Title: PC 18:0

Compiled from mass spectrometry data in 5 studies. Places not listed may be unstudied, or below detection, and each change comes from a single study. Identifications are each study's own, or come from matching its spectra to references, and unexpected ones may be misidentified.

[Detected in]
- blood (Homo sapiens) — 1 study
- retina (Mus musculus) — 1 study
- kidney (Mus musculus) — 1 study
- lung (Mus musculus) — 1 study
- blood plasma (Rattus norvegicus) — 1 study
- supraspinatus muscle (Rattus norvegicus) — 1 study

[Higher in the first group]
- 10 days after rotator cuff tear vs before tear — left supraspinatus muscle of rats — 3.4-fold (n=5)
- 60 days after rotator cuff tear vs before tear — left supraspinatus muscle of rats — 3.3-fold (n=5)